TG 18:0_18:0_18:1

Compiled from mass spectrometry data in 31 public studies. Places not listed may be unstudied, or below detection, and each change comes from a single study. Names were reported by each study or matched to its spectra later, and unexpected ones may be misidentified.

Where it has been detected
- blood plasma (Mus musculus); 3 studies
- blood plasma (Homo sapiens); 2 studies
- left ventricle (Homo sapiens); 2 studies
- brain (Mus musculus); 2 studies
- liver (Mus musculus); 2 studies
- right ventricle (Ovis aries); 2 studies
- whole organism (Caenorhabditis elegans); 1 study
- Abram cells (Canis lupus familiaris); 1 study
- Angus cells (Canis lupus familiaris); 1 study
- Bliley cells (Canis lupus familiaris); 1 study
- C2 cells (Canis lupus familiaris); 1 study
- CML10C2 cells (Canis lupus familiaris); 1 study
- CML6M cells (Canis lupus familiaris); 1 study
- CMT12 cells (Canis lupus familiaris); 1 study
- CMT27 cells (Canis lupus familiaris); 1 study
- CTAC cells (Canis lupus familiaris); 1 study
- D17 cells (Canis lupus familiaris); 1 study
- DH82 cells (Canis lupus familiaris); 1 study
- Den-HSA cells (Canis lupus familiaris); 1 study
- Gracie cells (Canis lupus familiaris); 1 study
- HMPOS cells (Canis lupus familiaris); 1 study
- Jones cells (Canis lupus familiaris); 1 study
- McKinley cells (Canis lupus familiaris); 1 study
- Moresco cells (Canis lupus familiaris); 1 study
- Nike cells (Canis lupus familiaris); 1 study
- OSA8 cells (Canis lupus familiaris); 1 study
- PARKS cells (Canis lupus familiaris); 1 study
- STSA-1 cells (Canis lupus familiaris); 1 study
- Tyler1 cells (Canis lupus familiaris); 1 study
- skeletal muscle (Danio rerio); 1 study
- whole body (Haemonchus contortus); 1 study
- dried blood spots (Homo sapiens); 1 study
- blood serum (Homo sapiens); 1 study
- dedifferentiated liposarcoma cells (Homo sapiens); 1 study
- bone (Homo sapiens); 1 study
- superior frontal grey matter (Homo sapiens); 1 study
- superior frontal white matter (Homo sapiens); 1 study
- superior parietal grey matter (Homo sapiens); 1 study
- superior parietal white matter (Homo sapiens); 1 study
- HCT116 spheroids (Homo sapiens); 1 study
- HT-29 spheroids (Homo sapiens); 1 study
- MIA PaCa-2 cells (Homo sapiens); 1 study
- adipocyte spheroids (Homo sapiens); 1 study
- brown adipose tissue (Mus musculus); 1 study
- ear skin (Mus musculus); 1 study
- heart (Mus musculus); 1 study
- blood serum (Mus musculus); 1 study
- lung (Mus musculus); 1 study
- lung (Mus musculus with Mycobacterium tuberculosis); 1 study
- adipose tissue (Mus musculus); 1 study
- inguinal adipose tissue (Mus musculus); 1 study
- perigonadal adipose tissue (Mus musculus); 1 study
- CD8+ T cells (Mus musculus); 1 study
- bone marrow-derived macrophages (Mus musculus); 1 study
- blood plasma (Rattus norvegicus); 1 study

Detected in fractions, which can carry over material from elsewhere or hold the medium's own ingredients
- endothelial cells, extracellular vesicles (Mus musculus); 1 study
- heart, mitochondria (Mus musculus); 1 study

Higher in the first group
- after meal vs before meal, control low-fat diet [blood plasma of rats fed a low-fat control diet]: 1.6-fold (n=10)
- after meal vs before meal, high-fat diet [blood plasma of rats fed a high-fat diet]: 1.5-fold (n=10)
- high-fat diet vs low-fat control diet, before meal [blood plasma of rats fed a high-fat diet vs blood plasma of rats fed a low-fat control diet]: 2.6-fold (n=10)
- high-fat diet vs low-fat control diet, after meal [blood plasma of rats fed a high-fat diet vs blood plasma of rats fed a low-fat control diet]: 2.2-fold (n=10)
- diabetes vs non-diabetic controls [serum from older men]: 2.1-fold (n=5)
- high-fat diet vs chow diet, both with plain water [serum of adult male C57BL/6 mice]: 1.7-fold (n=11)
- LPS plus IFNγ vs untreated [bone marrow-derived macrophages from mice]: 6.2-fold (n=4)
- phosphoethanolamine (5 days) vs control medium [activated OT-I CD8+ T cells from mice expanded in culture]: 2.1-fold (n=5)
- diabetes vs non-diabetic controls [dried blood spots from older men]: 2.5-fold (n=5)

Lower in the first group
- swim training (4 weeks) vs non-swimming [blood plasma of adult male FVB/N mice]: 2-fold (n=6)
- Fads2 knockout vs wild type [brown adipose tissue of 8-10 week old male C57BL/6J mice]: 1.8-fold (n=3)
- tif-IA RNAi vs control RNAi, day 6 of adulthood [whole Caenorhabditis elegans worms fed RNAi bacteria]: 2-fold (n=5)
- tif-IA RNAi vs control RNAi, day 12 of adulthood [whole Caenorhabditis elegans worms fed RNAi bacteria]: 2-fold (n=5)